# pbpH Penicillin-binding protein H in Bacillus subtilis

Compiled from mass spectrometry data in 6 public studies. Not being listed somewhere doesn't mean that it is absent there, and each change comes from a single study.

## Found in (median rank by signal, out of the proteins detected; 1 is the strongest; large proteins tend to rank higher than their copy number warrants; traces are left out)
  pellicle biofilm [no. 1000 of 2500 (1 study)]
  cultured cells [no. 960 of 1700 (4 studies, 880 to 1300)]

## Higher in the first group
  3% ethanol (60 min) vs untreated, in stressosome deletion strain, in Bacillus subtilis PY79 cells with clean deletion of rsbRA-rsbS and all other stressosome components: 1.5× (n=3)

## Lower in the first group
  ymcA deletion vs wild type, late exponential phase, in Bacillus subtilis 168 cells grown in LB: 1.7× (n=4)